# OsJ_22295 HIT domain-containing protein, Oryza sativa [B9FQE2]

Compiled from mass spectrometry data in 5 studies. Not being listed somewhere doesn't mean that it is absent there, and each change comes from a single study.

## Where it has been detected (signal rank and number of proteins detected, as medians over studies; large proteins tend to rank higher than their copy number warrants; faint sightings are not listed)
leaf — no. 1100 of 7700 (4 studies, 540 to 1800)
seed — no. 1200 of 6000 (1 study)
cultured cells — no. 960 of 1900 (1 study)